Proteins in the culture supernatant of mock-treated human HEK293 cells [1-504 of 2523]

Human HEK293 cells, an embryonic kidney-derived line, served as the untreated control arm of an experiment whose treatment was not disclosed. Ninety-six hours after mock treatment the cultures were centrifuged to separate cells from medium. Proteins in the supernatant were digested with trypsin and quantified label-free from peptide signal intensities.

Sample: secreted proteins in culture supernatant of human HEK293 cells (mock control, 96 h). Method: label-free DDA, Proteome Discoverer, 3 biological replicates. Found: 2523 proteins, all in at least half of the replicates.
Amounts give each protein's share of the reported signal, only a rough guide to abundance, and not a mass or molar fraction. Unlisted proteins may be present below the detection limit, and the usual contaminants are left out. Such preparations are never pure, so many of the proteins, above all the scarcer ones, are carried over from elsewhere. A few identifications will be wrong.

1. HSPA6/HSPA2/HSPA8/…: 73000 ppm
2. HSPA1B: 39000 ppm
3. ACTG2/ACTB: 20000 ppm
4. CLSTN1: 18000 ppm
5. ENO1: 18000 ppm
6. COL2A1/COL5A2: 17000 ppm
7. HSP90AA1/HSP90AB1/HSP90AB2P: 17000 ppm
8. LGALS3BP: 14000 ppm
9. LDHB: 13000 ppm
10. FSTL1: 13000 ppm
11. GAPDH: 13000 ppm
12. EEF1A2/EEF1A1: 12000 ppm
13. IGFBP2: 11000 ppm
14. NID1: 10000 ppm
15. CPE: 10000 ppm
16. PRDX1/PRDX2: 8500 ppm
17. TNC: 8300 ppm
18. YWHAE: 7900 ppm
19. UBA52/RPS27A: 7800 ppm
20. B2M: 7500 ppm
21. EEF2: 7200 ppm
22. FBN2: 6800 ppm
23. H2BC21/H2BC18: 6700 ppm
24. TPI1: 6400 ppm
25. NME1/NME2P1/NME2: 6200 ppm
26. CST3: 6200 ppm
27. COCH: 5700 ppm
28. ACTB: 5700 ppm
29. SERPINF1: 5400 ppm
30. COL6A1: 5300 ppm
31. POTEJ/ACTB: 5100 ppm
32. FBLN1: 5000 ppm
33. CDH2: 4700 ppm
34. FASN: 4600 ppm
35. ALDOA: 4600 ppm
36. TUBA1B/TUBA1C: 4600 ppm
37. YWHAZ/YWHAB/YWHAH/…: 4600 ppm
38. PKM: 4500 ppm
39. PLTP: 4300 ppm
40. HNRNPA2B1: 4300 ppm
41. PPIA: 4300 ppm
42. UBA1: 3900 ppm
43. HSPA8: 3800 ppm
44. QSOX1: 3800 ppm
45. PGK1: 3800 ppm
46. COL4A2: 3800 ppm
47. TUBB2A/TUBB/TUBB4B/…: 3700 ppm
48. TIMP1: 3700 ppm
49. LDHA: 3700 ppm
50. PLS3: 3600 ppm
51. RNASET2: 3400 ppm
52. B4GAT1: 3400 ppm
53. TKT: 3300 ppm
54. NUCB1: 3200 ppm
55. HSP90AB1: 3100 ppm
56. SPARC: 3000 ppm
57. CCT8: 3000 ppm
58. MDH1: 3000 ppm
59. GOLM1: 3000 ppm
60. EIF5A: 3000 ppm
61. EEF1G: 2900 ppm
62. UCHL1: 2800 ppm
63. PFN1: 2800 ppm
64. YWHAB/YWHAH/YWHAG/…: 2800 ppm
65. CLU: 2800 ppm
66. EEF1A1: 2700 ppm
67. DAG1: 2700 ppm
68. SOD1: 2700 ppm
69. TBCA: 2700 ppm
70. FKBP4: 2700 ppm
71. MDK: 2500 ppm
72. STIP1: 2500 ppm
73. HNRNPK: 2500 ppm
74. ADAMTS1: 2400 ppm
75. PARK7: 2400 ppm
76. PEBP1: 2300 ppm
77. HSPA4: 2300 ppm
78. FN1: 2300 ppm
79. SERBP1: 2300 ppm
80. PRDX6: 2300 ppm
81. KPNB1: 2300 ppm
82. PRDX2: 2200 ppm
83. ACLY: 2200 ppm
84. NUDC: 2200 ppm
85. PAM: 2200 ppm
86. H2AC20/H2AZ2: 2100 ppm
87. FAM3C: 2000 ppm
88. PRDX4/PRDX1: 2000 ppm
89. CCT5: 2000 ppm
90. FLNA: 2000 ppm
91. SSB: 2000 ppm
92. MARCKS: 1900 ppm
93. PXDN: 1900 ppm
94. RDX/MSN/EZR: 1800 ppm
95. AKR1B1: 1800 ppm
96. TXN: 1800 ppm
97. H4C1: 1800 ppm
98. NASP: 1700 ppm
99. CCT2: 1700 ppm
100. CKB: 1700 ppm
101. VCL: 1700 ppm
102. PAICS: 1700 ppm
103. AHCY: 1600 ppm
104. GPI: 1600 ppm
105. CCT4: 1600 ppm
106. EFEMP1: 1600 ppm
107. TCP1: 1600 ppm
108. SUMO3/SUMO4/SUMO2: 1600 ppm
109. TIMP2: 1600 ppm
110. CLTC: 1600 ppm
111. YWHAQ: 1500 ppm
112. NCL: 1500 ppm
113. ILF3: 1500 ppm
114. LTBP4: 1500 ppm
115. APP: 1500 ppm
116. PDCD6IP: 1500 ppm
117. MMP2: 1400 ppm
118. RAN: 1400 ppm
119. FBN1: 1400 ppm
120. RPLP0: 1400 ppm
121. PCSK1N: 1400 ppm
122. HSP90B1/HSP90AB1: 1400 ppm
123. CCT3: 1400 ppm
124. VCP: 1400 ppm
125. CCT7: 1400 ppm
126. TAGLN2: 1400 ppm
127. HMGCS1: 1400 ppm
128. MTHFD1: 1300 ppm
129. RPS3: 1300 ppm
130. CFL1/CFL2: 1300 ppm
131. CAND1: 1300 ppm
132. CCT6A: 1300 ppm
133. GSTP1: 1300 ppm
134. CLSTN3: 1300 ppm
135. PCNA: 1300 ppm
136. VIM: 1300 ppm
137. DNM2: 1300 ppm
138. TUBA8/TUBA1B/TUBA1C: 1300 ppm
139. GSTO1: 1200 ppm
140. PCMT1: 1200 ppm
141. RPSA: 1200 ppm
142. STMN1: 1200 ppm
143. EEF1D: 1200 ppm
144. NPEPPS: 1200 ppm
145. GM2A: 1200 ppm
146. UBE2N: 1200 ppm
147. EIF4A1: 1200 ppm
148. MSN: 1200 ppm
149. PGD: 1200 ppm
150. PA2G4: 1200 ppm
151. TALDO1: 1200 ppm
152. SDF4: 1200 ppm
153. CAP1/CAP2: 1200 ppm
154. GLO1: 1200 ppm
155. VCAN: 1200 ppm
156. DYNC1H1: 1100 ppm
157. PSAT1: 1100 ppm
158. KHSRP: 1100 ppm
159. PSMA1: 1100 ppm
160. HSPD1: 1100 ppm
161. HSPA5: 1100 ppm
162. HNRNPD: 1100 ppm
163. PGAM1: 1100 ppm
164. HSPA2/HSPA8: 1100 ppm
165. PPP2R1A: 1100 ppm
166. NELL2: 1100 ppm
167. EZR: 1100 ppm
168. PTMA: 1100 ppm
169. STRAP: 1000 ppm
170. SFPQ: 1000 ppm
171. CSE1L: 1000 ppm
172. ANXA5: 1000 ppm
173. ACTN4: 1000 ppm
174. RANBP1: 1000 ppm
175. AGRN: 1000 ppm
176. RPL10A: 1000 ppm
177. SPTAN1: 990 ppm
178. TPM4/TPM3: 980 ppm
179. GSN: 970 ppm
180. DDX39A/DDX39B: 970 ppm
181. RHOA: 950 ppm
182. PPIB: 950 ppm
183. NBL1: 950 ppm
184. CALM3: 940 ppm
185. PDCD5: 920 ppm
186. FLNB: 900 ppm
187. MAPRE1: 900 ppm
188. HNRNPL: 890 ppm
189. NID2: 890 ppm
190. FUBP1: 870 ppm
191. PSMA7: 870 ppm
192. PARP1: 870 ppm
193. LMNB1: 870 ppm
194. MAN1A1: 860 ppm
195. H1-3: 860 ppm
196. GDI1/GDI2: 850 ppm
197. ACTN1/ACTN4: 850 ppm
198. CDC42/RHOG/RAC1: 840 ppm
199. OLA1: 840 ppm
200. CLIC1: 830 ppm
201. ENO2/ENO1: 830 ppm
202. RPLP2: 830 ppm
203. BASP1: 820 ppm
204. DSG2: 810 ppm
205. HINT1: 810 ppm
206. CTTN: 800 ppm
207. GDI2: 800 ppm
208. APLP2/APP: 800 ppm
209. EIF2S1: 800 ppm
210. XRCC6: 780 ppm
211. STC2: 780 ppm
212. YWHAG: 780 ppm
213. YWHAH: 780 ppm
214. PSMB5: 770 ppm
215. HSPA4L: 770 ppm
216. DDB1: 770 ppm
217. WDR1: 760 ppm
218. MYH9: 760 ppm
219. ARHGDIA: 760 ppm
220. NME2P1/NME2: 760 ppm
221. HNRNPA1L3/HNRNPA1: 760 ppm
222. PTPRF: 750 ppm
223. IPO5: 750 ppm
224. TUBB: 740 ppm
225. EEF1B2: 740 ppm
226. MARCKSL1: 740 ppm
227. RUVBL2: 730 ppm
228. HPRT1: 730 ppm
229. GGH: 720 ppm
230. PLS1/PLS3: 710 ppm
231. PDIA4: 710 ppm
232. TLN1: 710 ppm
233. YARS1: 710 ppm
234. ATP6AP2: 710 ppm
235. RPS20: 710 ppm
236. MDH2: 700 ppm
237. PABPC1: 700 ppm
238. GLOD4: 690 ppm
239. PSAP: 690 ppm
240. PDIA3: 690 ppm
241. PSMA4: 690 ppm
242. HNRNPA3: 690 ppm
243. SMOC1: 680 ppm
244. LTBP3: 680 ppm
245. PPA1: 670 ppm
246. GANAB: 660 ppm
247. PSMA6: 660 ppm
248. ATP1A1: 660 ppm
249. NPM1: 650 ppm
250. RACK1: 650 ppm
251. HNRNPH1: 650 ppm
252. S100A11: 640 ppm
253. HARS1: 630 ppm
254. UBA2: 630 ppm
255. PSMA5: 630 ppm
256. PSMB6: 630 ppm
257. HNRNPA1: 620 ppm
258. SNRPD3: 620 ppm
259. PGM1: 620 ppm
260. COPA: 620 ppm
261. UBE2M: 620 ppm
262. P4HB: 610 ppm
263. PSMD13: 610 ppm
264. EIF3G: 610 ppm
265. TUBAL3/TUBA8/TUBA1B/…: 610 ppm
266. MAP4: 600 ppm
267. HNRNPC: 600 ppm
268. ADSL: 600 ppm
269. SF3B1: 600 ppm
270. LCP1/PLS3: 600 ppm
271. LTA4H: 590 ppm
272. PCBP3/PCBP2/PCBP1: 590 ppm
273. PHGDH: 590 ppm
274. PSME1: 590 ppm
275. RPL12: 580 ppm
276. CTPS1: 580 ppm
277. RAD23B: 580 ppm
278. RUVBL1: 570 ppm
279. CAPZB: 570 ppm
280. EIF2S3: 570 ppm
281. XPO1: 570 ppm
282. GARS1: 570 ppm
283. PSMA2: 570 ppm
284. COL4A1: 570 ppm
285. PSMD1: 560 ppm
286. SPTBN1: 560 ppm
287. RPS3A: 560 ppm
288. APOE: 560 ppm
289. HSPH1: 560 ppm
290. PTBP1: 560 ppm
291. PRMT1: 550 ppm
292. HDGF: 550 ppm
293. RBMX: 550 ppm
294. GART: 550 ppm
295. PYGL: 540 ppm
296. MFGE8: 540 ppm
297. YIPF3: 540 ppm
298. SET: 530 ppm
299. PSMB2: 530 ppm
300. AARS1: 530 ppm
301. CLIC4: 530 ppm
302. PSMC6: 530 ppm
303. UBE2V1/UBE2V2: 520 ppm
304. RAC1: 520 ppm
305. UBE2L3: 520 ppm
306. PRMT5: 520 ppm
307. FUCA2: 520 ppm
308. YBX3/YBX1: 520 ppm
309. PSMB1: 520 ppm
310. RPS2: 520 ppm
311. RPS18: 520 ppm
312. EIF4G1: 520 ppm
313. LMAN2: 510 ppm
314. EIF4B: 510 ppm
315. LTBP1: 510 ppm
316. RPS11: 500 ppm
317. MGAT5: 500 ppm
318. FABP5: 500 ppm
319. ACAT2: 500 ppm
320. HMGB2: 500 ppm
321. PSMB4: 500 ppm
322. MYL6/MYL6B: 490 ppm
323. NPC2: 490 ppm
324. FSCN1: 490 ppm
325. MCM6: 490 ppm
326. TARS1: 490 ppm
327. SLC3A2: 490 ppm
328. ANXA2: 480 ppm
329. B3GAT3: 480 ppm
330. ARF3/ARF4/ARF5: 480 ppm
331. PNP: 480 ppm
332. DDT: 480 ppm
333. ST13P4/ST13: 480 ppm
334. DHX9: 480 ppm
335. SF3B2: 480 ppm
336. AHSA1: 480 ppm
337. PSMB7: 480 ppm
338. YBX1: 470 ppm
339. RPS12: 470 ppm
340. NUCB2: 470 ppm
341. FKBP3: 470 ppm
342. EIF3A: 470 ppm
343. H3-3A/H3-7: 460 ppm
344. UCHL3: 460 ppm
345. ASNS: 450 ppm
346. NONO: 440 ppm
347. HSPG2: 440 ppm
348. CDC37: 440 ppm
349. POLA1: 440 ppm
350. G3BP1: 440 ppm
351. PRPF19: 440 ppm
352. GOT1: 440 ppm
353. LAMC1: 440 ppm
354. PROS1: 430 ppm
355. SF3A1: 430 ppm
356. GALNT7: 430 ppm
357. PPP5C: 430 ppm
358. XRCC5: 430 ppm
359. LOXL2: 430 ppm
360. IMPDH2: 430 ppm
361. EIF3J: 430 ppm
362. VBP1: 430 ppm
363. APEX1: 420 ppm
364. ETF1: 420 ppm
365. FUS/TAF15: 420 ppm
366. NOTCH3: 420 ppm
367. ATRN: 420 ppm
368. AP1B1: 420 ppm
369. TMA7: 410 ppm
370. PABPC4/PABPC1: 410 ppm
371. EPRS1: 410 ppm
372. NAA15: 410 ppm
373. CPXM1: 410 ppm
374. PTPN11: 410 ppm
375. RNH1: 410 ppm
376. RAD23A/RAD23B: 410 ppm
377. MTPN: 410 ppm
378. COL5A2: 410 ppm
379. TBCB: 410 ppm
380. NPTX1: 410 ppm
381. ARCN1: 410 ppm
382. DNAJC8: 410 ppm
383. GSPT1: 410 ppm
384. GALNT2: 410 ppm
385. HNRNPU: 400 ppm
386. API5: 400 ppm
387. RPS5: 400 ppm
388. HNRNPR/SYNCRIP: 400 ppm
389. RPS21: 400 ppm
390. IQGAP1: 400 ppm
391. PFAS: 400 ppm
392. LMNA: 400 ppm
393. TGFB1: 390 ppm
394. CLTA: 390 ppm
395. ESD: 390 ppm
396. HNRNPAB/HNRNPD/HNRNPDL: 390 ppm
397. PCBP1: 390 ppm
398. COL18A1: 390 ppm
399. GRN: 390 ppm
400. RBBP7/RBBP4: 390 ppm
401. IGF2BP1: 390 ppm
402. KCTD12: 390 ppm
403. HMGN1: 380 ppm
404. PSMD3: 380 ppm
405. DDX17/DDX5: 380 ppm
406. RPL6: 380 ppm
407. TCOF1: 380 ppm
408. RPL7: 380 ppm
409. ATOX1: 380 ppm
410. RPS14: 380 ppm
411. PSMA3: 380 ppm
412. HTRA1: 380 ppm
413. SAE1: 380 ppm
414. RPS28: 370 ppm
415. ILF2: 370 ppm
416. CACYBP: 370 ppm
417. TPM3: 370 ppm
418. DDX1: 370 ppm
419. TRIM28: 370 ppm
420. BTF3L4: 370 ppm
421. TXNDC17: 370 ppm
422. TMPO: 370 ppm
423. EIF3I: 370 ppm
424. SPAG9: 360 ppm
425. MBTPS1: 360 ppm
426. SNX2: 360 ppm
427. TXNRD1: 360 ppm
428. CIAPIN1: 360 ppm
429. HSPE1: 360 ppm
430. RARS1: 360 ppm
431. CANT1: 360 ppm
432. SF3B3: 360 ppm
433. CA2: 360 ppm
434. LAMA1: 360 ppm
435. PCNP: 360 ppm
436. TFG: 360 ppm
437. PGM3: 360 ppm
438. ATIC: 360 ppm
439. BSG: 350 ppm
440. GABARAPL2: 350 ppm
441. AK2: 350 ppm
442. EIF3L: 350 ppm
443. NSFL1C: 350 ppm
444. CALCB: 350 ppm
445. CRABP2: 350 ppm
446. CAPZA1: 350 ppm
447. SLC38A10: 340 ppm
448. NUCKS1: 340 ppm
449. PFDN2: 340 ppm
450. MCM3: 340 ppm
451. PITPNB: 330 ppm
452. RPS4X: 330 ppm
453. KTN1: 330 ppm
454. ST13: 330 ppm
455. ACTR3: 330 ppm
456. KIF5B: 330 ppm
457. MYH10/MYH9: 330 ppm
458. EIF3H: 330 ppm
459. GDF15: 330 ppm
460. PRPS1: 330 ppm
461. CCDC124: 320 ppm
462. KARS1: 320 ppm
463. PRSS23: 320 ppm
464. SNRPA: 320 ppm
465. IDH1: 320 ppm
466. RBM12: 320 ppm
467. SNRPD2: 320 ppm
468. PSMB3: 320 ppm
469. CALR: 320 ppm
470. ARPC2: 320 ppm
471. GGCT: 320 ppm
472. NAP1L4: 320 ppm
473. SEPTIN9: 320 ppm
474. LASP1: 320 ppm
475. PVR: 310 ppm
476. EIF3E: 310 ppm
477. LAMB1: 310 ppm
478. HNRNPM: 310 ppm
479. EIF3B: 310 ppm
480. MAGOH: 310 ppm
481. COL4A5/COL4A1: 310 ppm
482. RPS9: 310 ppm
483. PSMD2: 310 ppm
484. OAF: 310 ppm
485. ANP32A/ANP32B: 310 ppm
486. IGFBPL1: 310 ppm
487. PLOD1: 310 ppm
488. GLRX3: 310 ppm
489. SERPINE2: 310 ppm
490. RPL23A: 300 ppm
491. ANP32B: 300 ppm
492. UBAP2L: 300 ppm
493. UBE2D3: 300 ppm
494. KPNA2: 300 ppm
495. PSMC5/PSMC1: 300 ppm
496. ACP1: 300 ppm
497. FARSB: 300 ppm
498. PGM2: 300 ppm
499. SLK: 300 ppm
500. GSS: 300 ppm
501. RPS15A: 300 ppm
502. PFDN5: 290 ppm
503. ELOB: 290 ppm
504. THBS2: 290 ppm

The percentages are each protein's share of the total signal in the supernatant, not absolute amounts. The list is headed by abundant intracellular proteins such as HSP70 and HSP90 chaperones, actin and glycolytic enzymes (enolase, GAPDH, lactate dehydrogenase), which outrank classically secreted and extracellular-matrix proteins such as IGFBP2, follistatin-related protein 1, nidogen-1, tenascin, collagens, fibulin-1 and cystatin C. The supernatant is therefore far from a pure secretome, and cell lysis or vesicle release probably contributes much of the signal. Several entries are groups of related proteins that share peptides, such as the HSP70 and 14-3-3 families, so the leading name may not be the only contributor.